Title: Protein abundance in untreated human HEK293T cells (1 to 326 of 5226)

HEK293T is a human embryonic kidney-derived cell line that carries the SV40 large T antigen and grows quickly in culture. These untreated cells served as the control in a study of how RNA G-quadruplexes, four-stranded structures formed by guanine-rich RNA, affect the translation of mitochondrial proteins. Whole-cell lysates were digested and the peptides were separated into fractions before analysis.

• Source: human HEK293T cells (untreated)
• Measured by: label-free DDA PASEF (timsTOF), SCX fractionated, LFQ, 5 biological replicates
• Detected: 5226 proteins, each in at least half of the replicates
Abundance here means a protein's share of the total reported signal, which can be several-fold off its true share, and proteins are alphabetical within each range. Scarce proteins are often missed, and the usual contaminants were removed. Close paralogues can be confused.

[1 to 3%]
{"Gene name": "ACTG1", "Protein name": "Actin, cytoplasmic 2"}
{"Gene name": "CFL1", "Protein name": "Cofilin-1"}
{"Gene name": "H1-2", "Protein name": "Histone H1.2"}
{"Gene name": "HNRNPM", "Protein name": "Heterogeneous nuclear ribonucleoprotein M"}
{"Gene name": "RAN", "Protein name": "GTP-binding nuclear protein Ran"}
{"Gene name": "RPS5", "Protein name": "Small ribosomal subunit protein uS7"}

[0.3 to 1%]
{"Symbol": "ACTB", "Name": "Actin, cytoplasmic 1"}
{"Symbol": "DDX39B", "Name": "Spliceosome RNA helicase DDX39B"}
{"Symbol": "EEF1G", "Name": "Elongation factor 1-gamma"}
{"Symbol": "EEF2", "Name": "Elongation factor 2"}
{"Symbol": "EIF4A3", "Name": "Eukaryotic initiation factor 4A-III"}
{"Symbol": "ENO1", "Name": "Alpha-enolase"}
{"Symbol": "H1-3", "Name": "Histone H1.3"}
{"Symbol": "H2AC14/H2AC12/H2AJ/…", "Name": "Histone H2A type 1-J"}
{"Symbol": "H2AX", "Name": "Histone H2AX"}
{"Symbol": "H4C1", "Name": "Histone H4"}
{"Symbol": "HIGD1A", "Name": "HIG1 domain family member 1A, mitochondrial"}
{"Symbol": "HNRNPK", "Name": "Heterogeneous nuclear ribonucleoprotein K"}
{"Symbol": "HSP90AA1", "Name": "Heat shock protein HSP 90-alpha"}
{"Symbol": "HSP90AB1", "Name": "Heat shock protein HSP 90-beta"}
{"Symbol": "HSP90B1", "Name": "Endoplasmin"}
{"Symbol": "HSPA1A/HSPA1B", "Name": "Heat shock 70 kDa protein 1A"}
{"Symbol": "HSPA8", "Name": "Heat shock cognate 71 kDa protein"}
{"Symbol": "HSPD1", "Name": "60 kDa heat shock protein, mitochondrial"}
{"Symbol": "NPM1", "Name": "Nucleophosmin"}
{"Symbol": "PA2G4", "Name": "Proliferation-associated protein 2G4"}
{"Symbol": "PAICS", "Name": "Bifunctional phosphoribosylaminoimidazole carboxylase/phosphoribosylaminoimidazole succinocarboxamide synthetase"}
{"Symbol": "PTBP1", "Name": "Polypyrimidine tract-binding protein 1"}
{"Symbol": "RPL29", "Name": "Large ribosomal subunit protein eL29"}
{"Symbol": "RPS27A/UBA52/UBB/…", "Name": "Ubiquitin-ribosomal protein eS31 fusion protein"}
{"Symbol": "RPS3", "Name": "Small ribosomal subunit protein uS3"}
{"Symbol": "RPS3A", "Name": "Small ribosomal subunit protein eS1"}
{"Symbol": "SERBP1", "Name": "SERPINE1 mRNA-binding protein 1"}
{"Symbol": "SLC25A5", "Name": "ADP/ATP translocase 2"}
{"Symbol": "SNRPE", "Name": "Small nuclear ribonucleoprotein E"}
{"Symbol": "SSRP1", "Name": "FACT complex subunit SSRP1"}
{"Symbol": "TRIM28", "Name": "Transcription intermediary factor 1-beta"}
{"Symbol": "TUBA1B", "Name": "Tubulin alpha-1B chain"}
{"Symbol": "TUBB4B", "Name": "Tubulin beta-4B chain"}
{"Symbol": "VDAC1", "Name": "Non-selective voltage-gated ion channel VDAC1"}
{"Symbol": "YBX1", "Name": "Y-box-binding protein 1"}

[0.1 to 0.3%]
{"Symbol": "ACOT7", "Name": "Cytosolic acyl coenzyme A thioester hydrolase"}
{"Symbol": "AIFM1", "Name": "Apoptosis-inducing factor 1, mitochondrial"}
{"Symbol": "ALDOC", "Name": "Fructose-bisphosphate aldolase C"}
{"Symbol": "APRT", "Name": "Adenine phosphoribosyltransferase"}
{"Symbol": "ARF1/ARF3", "Name": "ADP-ribosylation factor 1"}
{"Symbol": "ATP5F1B", "Name": "ATP synthase F(1) complex subunit beta, mitochondrial"}
{"Symbol": "ATP5MF", "Name": "ATP synthase F(0) complex subunit f, mitochondrial"}
{"Symbol": "BTF3", "Name": "Transcription factor BTF3"}
{"Symbol": "BZW2", "Name": "eIF5-mimic protein 1"}
{"Symbol": "C1QBP", "Name": "Complement component 1 Q subcomponent-binding protein, mitochondrial"}
{"Symbol": "CANX", "Name": "Calnexin"}
{"Symbol": "CAPZA1", "Name": "F-actin-capping protein subunit alpha-1"}
{"Symbol": "CCAR2", "Name": "Cell cycle and apoptosis regulator protein 2"}
{"Symbol": "CCT2", "Name": "T-complex protein 1 subunit beta"}
{"Symbol": "CCT4", "Name": "T-complex protein 1 subunit delta"}
{"Symbol": "CCT8", "Name": "T-complex protein 1 subunit theta"}
{"Symbol": "CFL2", "Name": "Cofilin-2"}
{"Symbol": "CHD4", "Name": "Chromodomain-helicase-DNA-binding protein 4"}
{"Symbol": "CKB", "Name": "Creatine kinase B-type"}
{"Symbol": "CLIC1", "Name": "Chloride intracellular channel protein 1"}
{"Symbol": "DDX39A", "Name": "ATP-dependent RNA helicase DDX39A"}
{"Symbol": "DENR", "Name": "Density-regulated protein"}
{"Symbol": "DHX9", "Name": "ATP-dependent RNA helicase A"}
{"Symbol": "DSTN", "Name": "Destrin"}
{"Symbol": "EEF1A1/EEF1A1P5", "Name": "Elongation factor 1-alpha 1"}
{"Symbol": "EIF4A1", "Name": "Eukaryotic initiation factor 4A-I"}
{"Symbol": "EIF5A/EIF5AL1", "Name": "Eukaryotic translation initiation factor 5A-1"}
{"Symbol": "EWSR1", "Name": "RNA-binding protein EWS"}
{"Symbol": "EXOSC3", "Name": "Exosome complex component RRP40"}
{"Symbol": "FABP5", "Name": "Fatty acid-binding protein 5"}
{"Symbol": "FASN", "Name": "Fatty acid synthase"}
{"Symbol": "FKBP4", "Name": "Peptidyl-prolyl cis-trans isomerase FKBP4"}
{"Symbol": "FUBP1", "Name": "Far upstream element-binding protein 1"}
{"Symbol": "FUS", "Name": "RNA-binding protein FUS"}
{"Symbol": "GAPDH", "Name": "Glyceraldehyde-3-phosphate dehydrogenase"}
{"Symbol": "GLO1", "Name": "Lactoylglutathione lyase"}
{"Symbol": "GSS", "Name": "Glutathione synthetase"}
{"Symbol": "GSTP1", "Name": "Glutathione S-transferase P"}
{"Symbol": "GTF2I", "Name": "General transcription factor II-I"}
{"Symbol": "H1-10", "Name": "Histone H1.10"}
{"Symbol": "H2AZ2/H2AZ1", "Name": "Histone H2A.V"}
{"Symbol": "H2BC4/H2BC12L/H2BC12/…", "Name": "Histone H2B type 1-C/E/F/G/I"}
{"Symbol": "H3C1/H3-4", "Name": "Histone H3.1"}
{"Symbol": "HNRNPA1", "Name": "Heterogeneous nuclear ribonucleoprotein A1"}
{"Symbol": "HNRNPA2B1", "Name": "Heterogeneous nuclear ribonucleoproteins A2/B1"}
{"Symbol": "HNRNPC", "Name": "Heterogeneous nuclear ribonucleoproteins C1/C2"}
{"Symbol": "HNRNPF", "Name": "Heterogeneous nuclear ribonucleoprotein F"}
{"Symbol": "HNRNPH1", "Name": "Heterogeneous nuclear ribonucleoprotein H"}
{"Symbol": "HSPA4", "Name": "Heat shock 70 kDa protein 4"}
{"Symbol": "HSPA5", "Name": "Endoplasmic reticulum chaperone BiP"}
{"Symbol": "IARS1", "Name": "Isoleucine--tRNA ligase, cytoplasmic"}
{"Symbol": "IGF2BP1", "Name": "Insulin-like growth factor 2 mRNA-binding protein 1"}
{"Symbol": "ILF2", "Name": "Interleukin enhancer-binding factor 2"}
{"Symbol": "IPO9", "Name": "Importin-9"}
{"Symbol": "KARS1", "Name": "Lysine--tRNA ligase"}
{"Symbol": "KHDRBS1", "Name": "KH domain-containing, RNA-binding, signal transduction-associated protein 1"}
{"Symbol": "LDHA", "Name": "L-lactate dehydrogenase A chain"}
{"Symbol": "LDHB", "Name": "L-lactate dehydrogenase B chain"}
{"Symbol": "LMNB1", "Name": "Lamin-B1"}
{"Symbol": "MACROH2A1", "Name": "Core histone macro-H2A.1"}
{"Symbol": "MAPRE1", "Name": "Microtubule-associated protein RP/EB family member 1"}
{"Symbol": "MARCKS", "Name": "Myristoylated alanine-rich C-kinase substrate"}
{"Symbol": "MARCKSL1", "Name": "MARCKS-related protein"}
{"Symbol": "MCM3", "Name": "DNA replication licensing factor MCM3"}
{"Symbol": "MDH2", "Name": "Malate dehydrogenase, mitochondrial"}
{"Symbol": "MKI67", "Name": "Proliferation marker protein Ki-67"}
{"Symbol": "NACA", "Name": "Nascent polypeptide-associated complex subunit alpha"}
{"Symbol": "NCL", "Name": "Nucleolin"}
{"Symbol": "PABPN1", "Name": "Polyadenylate-binding protein 2"}
{"Symbol": "PARP1", "Name": "Poly [ADP-ribose] polymerase 1"}
{"Symbol": "PCBP1", "Name": "Poly(rC)-binding protein 1"}
{"Symbol": "PCNA", "Name": "Proliferating cell nuclear antigen"}
{"Symbol": "PDIA3", "Name": "Protein disulfide-isomerase A3"}
{"Symbol": "PELP1", "Name": "Proline-, glutamic acid- and leucine-rich protein 1"}
{"Symbol": "PFN1", "Name": "Profilin-1"}
{"Symbol": "PGAM1", "Name": "Phosphoglycerate mutase 1"}
{"Symbol": "PGK1", "Name": "Phosphoglycerate kinase 1"}
{"Symbol": "PHB2", "Name": "Prohibitin-2"}
{"Symbol": "PHGDH", "Name": "D-3-phosphoglycerate dehydrogenase"}
{"Symbol": "PKM", "Name": "Pyruvate kinase PKM"}
{"Symbol": "PPA1", "Name": "Inorganic pyrophosphatase"}
{"Symbol": "PPIA", "Name": "Peptidyl-prolyl cis-trans isomerase A"}
{"Symbol": "PRDX6", "Name": "Peroxiredoxin-6"}
{"Symbol": "PRKCSH", "Name": "Glucosidase 2 subunit beta"}
{"Symbol": "PRMT1", "Name": "Protein arginine N-methyltransferase 1"}
{"Symbol": "PSMA3", "Name": "Proteasome subunit alpha type-3"}
{"Symbol": "PTMA", "Name": "Prothymosin alpha"}
{"Symbol": "PUF60", "Name": "Poly(U)-binding-splicing factor PUF60"}
{"Symbol": "RACK1", "Name": "Small ribosomal subunit protein RACK1"}
{"Symbol": "RBX1", "Name": "E3 ubiquitin-protein ligase RBX1"}
{"Symbol": "RCC1", "Name": "Regulator of chromosome condensation"}
{"Symbol": "RPL12", "Name": "Large ribosomal subunit protein uL11"}
{"Symbol": "RPL13A", "Name": "Large ribosomal subunit protein uL13"}
{"Symbol": "RPL18", "Name": "Large ribosomal subunit protein eL18"}
{"Symbol": "RPL22", "Name": "Large ribosomal subunit protein eL22"}
{"Symbol": "RPL23A", "Name": "Large ribosomal subunit protein uL23"}
{"Symbol": "RPL3", "Name": "Large ribosomal subunit protein uL3"}
{"Symbol": "RPL31", "Name": "Large ribosomal subunit protein eL31"}
{"Symbol": "RPL35A", "Name": "Large ribosomal subunit protein eL33"}
{"Symbol": "RPL4", "Name": "Large ribosomal subunit protein uL4"}
{"Symbol": "RPL7", "Name": "Large ribosomal subunit protein uL30"}
{"Symbol": "RPLP0", "Name": "Large ribosomal subunit protein uL10"}
{"Symbol": "RPLP2", "Name": "Large ribosomal subunit protein P2"}
{"Symbol": "RPS14", "Name": "Small ribosomal subunit protein uS11"}
{"Symbol": "RPS17", "Name": "Small ribosomal subunit protein eS17"}
{"Symbol": "RPS18", "Name": "Small ribosomal subunit protein uS13"}
{"Symbol": "RPS21", "Name": "Small ribosomal subunit protein eS21"}
{"Symbol": "RPS26/RPS26P11", "Name": "Small ribosomal subunit protein eS26"}
{"Symbol": "RPS4X", "Name": "Small ribosomal subunit protein eS4, X isoform"}
{"Symbol": "RPS6", "Name": "Small ribosomal subunit protein eS6"}
{"Symbol": "RPS7", "Name": "Small ribosomal subunit protein eS7"}
{"Symbol": "RPSA", "Name": "Small ribosomal subunit protein uS2"}
{"Symbol": "RSL1D1", "Name": "Ribosomal L1 domain-containing protein 1"}
{"Symbol": "SAFB", "Name": "Scaffold attachment factor B1"}
{"Symbol": "SF3B3", "Name": "Splicing factor 3B subunit 3"}
{"Symbol": "SFXN1", "Name": "Sideroflexin-1"}
{"Symbol": "SLC25A6", "Name": "ADP/ATP translocase 3"}
{"Symbol": "SLTM", "Name": "SAFB-like transcription modulator"}
{"Symbol": "SMARCA5", "Name": "SWI/SNF-related matrix-associated actin-dependent regulator of chromatin subfamily A member 5"}
{"Symbol": "SND1", "Name": "Staphylococcal nuclease domain-containing protein 1"}
{"Symbol": "SNRNP70", "Name": "U1 small nuclear ribonucleoprotein 70 kDa"}
{"Symbol": "SNRPD2", "Name": "Small nuclear ribonucleoprotein Sm D2"}
{"Symbol": "SRPRB", "Name": "Signal recognition particle receptor subunit beta"}
{"Symbol": "SRSF2", "Name": "Serine/arginine-rich splicing factor 2"}
{"Symbol": "SRSF3", "Name": "Serine/arginine-rich splicing factor 3"}
{"Symbol": "SRSF5", "Name": "Serine/arginine-rich splicing factor 5"}
{"Symbol": "SSBP1", "Name": "Single-stranded DNA-binding protein, mitochondrial"}
{"Symbol": "SUGT1", "Name": "Protein SGT1 homolog"}
{"Symbol": "TKT", "Name": "Transketolase"}
{"Symbol": "TOMM20", "Name": "Mitochondrial import receptor subunit TOM20 homolog"}
{"Symbol": "TPI1", "Name": "Triosephosphate isomerase"}
{"Symbol": "TPM3", "Name": "Tropomyosin alpha-3 chain"}
{"Symbol": "TUBA1C", "Name": "Tubulin alpha-1C chain"}
{"Symbol": "TUBB", "Name": "Tubulin beta chain"}
{"Symbol": "TUBB2B", "Name": "Tubulin beta-2B chain"}
{"Symbol": "UBA1", "Name": "Ubiquitin-like modifier-activating enzyme 1"}
{"Symbol": "UBE2V1", "Name": "Ubiquitin-conjugating enzyme E2 variant 1"}
{"Symbol": "UBE2V2", "Name": "Ubiquitin-conjugating enzyme E2 variant 2"}
{"Symbol": "UQCRC2", "Name": "Cytochrome b-c1 complex subunit 2, mitochondrial"}
{"Symbol": "VCP", "Name": "Transitional endoplasmic reticulum ATPase"}
{"Symbol": "VDAC2", "Name": "Non-selective voltage-gated ion channel VDAC2"}
{"Symbol": "VDAC3", "Name": "Non-selective voltage-gated ion channel VDAC3"}
{"Symbol": "XRCC5", "Name": "X-ray repair cross-complementing protein 5"}
{"Symbol": "XRCC6", "Name": "X-ray repair cross-complementing protein 6"}
{"Symbol": "YBX3", "Name": "Y-box-binding protein 3"}
{"Symbol": "YWHAB", "Name": "14-3-3 protein beta/alpha"}
{"Symbol": "YWHAE", "Name": "14-3-3 protein epsilon"}
{"Symbol": "YWHAG", "Name": "14-3-3 protein gamma"}
{"Symbol": "YWHAZ", "Name": "14-3-3 protein zeta/delta"}

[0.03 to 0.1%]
{"Gene name": "ACAT2", "Description": "Acetyl-CoA acetyltransferase, cytosolic"}
{"Gene name": "ACTC1/ACTA1/ACTA2/…", "Description": "Actin, alpha cardiac muscle 1"}
{"Gene name": "ACTN4", "Description": "Alpha-actinin-4"}
{"Gene name": "AHCY", "Description": "Adenosylhomocysteinase"}
{"Gene name": "ALDOA", "Description": "Fructose-bisphosphate aldolase A"}
{"Gene name": "APEX1", "Description": "DNA repair nuclease/redox regulator APEX1"}
{"Gene name": "ARHGDIA", "Description": "Rho GDP-dissociation inhibitor 1"}
{"Gene name": "ATP1A1", "Description": "Sodium/potassium-transporting ATPase subunit alpha-1"}
{"Gene name": "ATP5F1A", "Description": "ATP synthase F(1) complex subunit alpha, mitochondrial"}
{"Gene name": "ATP6V1G1", "Description": "V-type proton ATPase subunit G 1"}
{"Gene name": "CA2", "Description": "Carbonic anhydrase 2"}
{"Gene name": "CALR", "Description": "Calreticulin"}
{"Gene name": "CAPRIN1", "Description": "Caprin-1"}
{"Gene name": "CAPZB", "Description": "F-actin-capping protein subunit beta"}
{"Gene name": "CARM1", "Description": "Histone-arginine methyltransferase CARM1"}
{"Gene name": "CDC37", "Description": "Hsp90 co-chaperone Cdc37"}
{"Gene name": "CNBP", "Description": "CCHC-type zinc finger nucleic acid binding protein"}
{"Gene name": "CSE1L", "Description": "Exportin-2"}
{"Gene name": "CSTF3", "Description": "Cleavage stimulation factor subunit 3"}
{"Gene name": "CTSD", "Description": "Cathepsin D"}
{"Gene name": "DAD1", "Description": "Dolichyl-diphosphooligosaccharide--protein glycosyltransferase subunit DAD1"}
{"Gene name": "DARS1", "Description": "Aspartate--tRNA ligase, cytoplasmic"}
{"Gene name": "DDX17", "Description": "Probable ATP-dependent RNA helicase DDX17"}
{"Gene name": "DDX47", "Description": "Probable ATP-dependent RNA helicase DDX47"}
{"Gene name": "DEK", "Description": "Protein DEK"}
{"Gene name": "DHX15", "Description": "ATP-dependent RNA helicase DHX15"}
{"Gene name": "DKC1", "Description": "H/ACA ribonucleoprotein complex subunit DKC1"}
{"Gene name": "DNPH1", "Description": "5-hydroxymethyl-dUMP N-hydrolase"}
{"Gene name": "EEF1E1", "Description": "Eukaryotic translation elongation factor 1 epsilon-1"}
{"Gene name": "EIF2S1", "Description": "Eukaryotic translation initiation factor 2 subunit 1"}
{"Gene name": "EIF2S2", "Description": "Eukaryotic translation initiation factor 2 subunit 2"}
{"Gene name": "EIF2S3/EIF2S3B", "Description": "Eukaryotic translation initiation factor 2 subunit 3"}
{"Gene name": "EIF3B", "Description": "Eukaryotic translation initiation factor 3 subunit B"}
{"Gene name": "EIF3D", "Description": "Eukaryotic translation initiation factor 3 subunit D"}
{"Gene name": "EIF3G", "Description": "Eukaryotic translation initiation factor 3 subunit G"}
{"Gene name": "EIF3H", "Description": "Eukaryotic translation initiation factor 3 subunit H"}
{"Gene name": "EIF4H", "Description": "Eukaryotic translation initiation factor 4H"}
{"Gene name": "EPRS1", "Description": "Bifunctional glutamate/proline--tRNA ligase"}
{"Gene name": "ERP29", "Description": "Endoplasmic reticulum resident protein 29"}
{"Gene name": "EXOSC7", "Description": "Exosome complex component RRP42"}
{"Gene name": "FUBP3", "Description": "Far upstream element-binding protein 3"}
{"Gene name": "GADD45GIP1", "Description": "Large ribosomal subunit protein mL64"}
{"Gene name": "GANAB", "Description": "Neutral alpha-glucosidase AB"}
{"Gene name": "GPI", "Description": "Glucose-6-phosphate isomerase"}
{"Gene name": "GTF2F1", "Description": "General transcription factor IIF subunit 1"}
{"Gene name": "GYG1", "Description": "Glycogenin-1"}
{"Gene name": "H1-4", "Description": "Histone H1.4"}
{"Gene name": "H2BC11/H2BC21/H2BC3", "Description": "Histone H2B type 1-J"}
{"Gene name": "HNRNPA3", "Description": "Heterogeneous nuclear ribonucleoprotein A3"}
{"Gene name": "HNRNPAB", "Description": "Heterogeneous nuclear ribonucleoprotein A/B"}
{"Gene name": "HNRNPD", "Description": "Heterogeneous nuclear ribonucleoprotein D0"}
{"Gene name": "HNRNPDL", "Description": "Heterogeneous nuclear ribonucleoprotein D-like"}
{"Gene name": "HNRNPL", "Description": "Heterogeneous nuclear ribonucleoprotein L"}
{"Gene name": "HNRNPR", "Description": "Heterogeneous nuclear ribonucleoprotein R"}
{"Gene name": "HNRNPU", "Description": "Heterogeneous nuclear ribonucleoprotein U"}
{"Gene name": "HSD17B10", "Description": "3-hydroxyacyl-CoA dehydrogenase type-2"}
{"Gene name": "HSPA9", "Description": "Stress-70 protein, mitochondrial"}
{"Gene name": "HSPE1", "Description": "10 kDa heat shock protein, mitochondrial"}
{"Gene name": "HSPH1", "Description": "Heat shock protein 105 kDa"}
{"Gene name": "HTATSF1", "Description": "17S U2 SnRNP complex component HTATSF1"}
{"Gene name": "ILF3", "Description": "Interleukin enhancer-binding factor 3"}
{"Gene name": "IMMT", "Description": "MICOS complex subunit MIC60"}
{"Gene name": "ITCH", "Description": "E3 ubiquitin-protein ligase Itchy homolog"}
{"Gene name": "KHSRP", "Description": "Far upstream element-binding protein 2"}
{"Gene name": "KPNA2", "Description": "Importin subunit alpha-1"}
{"Gene name": "LRPPRC", "Description": "Leucine-rich PPR motif-containing protein, mitochondrial"}
{"Gene name": "LRRC59", "Description": "Leucine-rich repeat-containing protein 59"}
{"Gene name": "LUC7L2", "Description": "Putative RNA-binding protein Luc7-like 2"}
{"Gene name": "MAPK1", "Description": "Mitogen-activated protein kinase 1"}
{"Gene name": "MRPS18B", "Description": "Small ribosomal subunit protein mS40"}
{"Gene name": "MTHFD1", "Description": "C-1-tetrahydrofolate synthase, cytoplasmic"}
{"Gene name": "MYH9", "Description": "Myosin-9"}
{"Gene name": "NDUFAF3", "Description": "NADH dehydrogenase [ubiquinone] 1 alpha subcomplex assembly factor 3"}
{"Gene name": "NDUFS1", "Description": "NADH-ubiquinone oxidoreductase 75 kDa subunit, mitochondrial"}
{"Gene name": "NOLC1", "Description": "Nucleolar and coiled-body phosphoprotein 1"}
{"Gene name": "NONO", "Description": "Non-POU domain-containing octamer-binding protein"}
{"Gene name": "P4HB", "Description": "Protein disulfide-isomerase"}
{"Gene name": "PARK7", "Description": "Parkinson disease protein 7"}
{"Gene name": "PDCD11", "Description": "Protein RRP5 homolog"}
{"Gene name": "PDIA4", "Description": "Protein disulfide-isomerase A4"}
{"Gene name": "PEBP1", "Description": "Phosphatidylethanolamine-binding protein 1"}
{"Gene name": "PGRMC1", "Description": "Membrane-associated progesterone receptor component 1"}
{"Gene name": "PPP1CB", "Description": "Serine/threonine-protein phosphatase PP1-beta catalytic subunit"}
{"Gene name": "PPP1R8", "Description": "Nuclear inhibitor of protein phosphatase 1"}
{"Gene name": "PRDX1", "Description": "Peroxiredoxin-1"}
{"Gene name": "PRKDC", "Description": "DNA-dependent protein kinase catalytic subunit"}
{"Gene name": "PSMA1", "Description": "Proteasome subunit alpha type-1"}
{"Gene name": "PSMA7", "Description": "Proteasome subunit alpha type-7"}
{"Gene name": "PSMC5", "Description": "26S proteasome regulatory subunit 8"}
{"Gene name": "PSMD1", "Description": "26S proteasome non-ATPase regulatory subunit 1"}
{"Gene name": "PSMD11", "Description": "26S proteasome non-ATPase regulatory subunit 11"}
{"Gene name": "RAB21", "Description": "Ras-related protein Rab-21"}
{"Gene name": "RANBP1", "Description": "Ran-specific GTPase-activating protein"}
{"Gene name": "RBBP4", "Description": "Histone-binding protein RBBP4"}
{"Gene name": "RBBP7", "Description": "Histone-binding protein RBBP7"}
{"Gene name": "RPL11", "Description": "Large ribosomal subunit protein uL5"}
{"Gene name": "RPL13", "Description": "Large ribosomal subunit protein eL13"}
{"Gene name": "RPL17", "Description": "Large ribosomal subunit protein uL22"}
{"Gene name": "RPL18A", "Description": "Large ribosomal subunit protein eL20"}
{"Gene name": "RPL23", "Description": "Large ribosomal subunit protein uL14"}
{"Gene name": "RPL27A", "Description": "Large ribosomal subunit protein uL15"}
{"Gene name": "RPL30", "Description": "Large ribosomal subunit protein eL30"}
{"Gene name": "RPL7A", "Description": "Large ribosomal subunit protein eL8"}
{"Gene name": "RPL9", "Description": "Large ribosomal subunit protein uL6"}
{"Gene name": "RPN1", "Description": "Dolichyl-diphosphooligosaccharide--protein glycosyltransferase subunit 1"}
{"Gene name": "RPN2", "Description": "Dolichyl-diphosphooligosaccharide--protein glycosyltransferase subunit 2"}
{"Gene name": "RPS10", "Description": "Small ribosomal subunit protein eS10"}
{"Gene name": "RPS16", "Description": "Small ribosomal subunit protein uS9"}
{"Gene name": "RPS2", "Description": "Small ribosomal subunit protein uS5"}
{"Gene name": "RPS24", "Description": "Small ribosomal subunit protein eS24"}
{"Gene name": "RPS25", "Description": "Small ribosomal subunit protein eS25"}
{"Gene name": "RTN3", "Description": "Reticulon-3"}
{"Gene name": "SAFB2", "Description": "Scaffold attachment factor B2"}
{"Gene name": "SEC13", "Description": "Protein SEC13 homolog"}
{"Gene name": "SET", "Description": "Protein SET"}
{"Gene name": "SF3A1", "Description": "Splicing factor 3A subunit 1"}
{"Gene name": "SF3B1", "Description": "Splicing factor 3B subunit 1"}
{"Gene name": "SLC16A1", "Description": "Monocarboxylate transporter 1"}
{"Gene name": "SMARCC1", "Description": "SWI/SNF complex subunit SMARCC1"}
{"Gene name": "SMU1", "Description": "WD40 repeat-containing protein SMU1"}
{"Gene name": "SNRPB/SNRPN", "Description": "Small nuclear ribonucleoprotein-associated proteins B and B'"}
{"Gene name": "SNRPF", "Description": "Small nuclear ribonucleoprotein F"}
{"Gene name": "SNX5", "Description": "Sorting nexin-5"}
{"Gene name": "SOD1", "Description": "Superoxide dismutase [Cu-Zn]"}
{"Gene name": "SRM", "Description": "Spermidine synthase"}
{"Gene name": "SRSF9", "Description": "Serine/arginine-rich splicing factor 9"}
{"Gene name": "SSB", "Description": "Lupus La protein"}
{"Gene name": "STIP1", "Description": "Stress-induced-phosphoprotein 1"}
{"Gene name": "SUB1", "Description": "Activated RNA polymerase II transcriptional coactivator p15"}
{"Gene name": "TMPO", "Description": "Lamina-associated polypeptide 2, isoform alpha"}
{"Gene name": "TXN", "Description": "Thioredoxin"}
{"Gene name": "UBQLN1", "Description": "Ubiquilin-1"}
{"Gene name": "VIM", "Description": "Vimentin"}
{"Gene name": "YWHAH", "Description": "14-3-3 protein eta"}
{"Gene name": "YWHAQ", "Description": "14-3-3 protein theta"}
{"Gene name": "ZNF706", "Description": "Zinc finger protein 706"}

The most abundant proteins are those expected of a fast-growing cultured line: actin, cofilin and tubulin, ribosomal proteins, linker and core histones, HSP90 and HSP70 chaperones, and nuclear RNA-binding proteins such as HNRNPM, HNRNPK and nucleophosmin. Mitochondrial carriers and import machinery (VDAC1, ADP/ATP translocases, TOMM20) also rank high.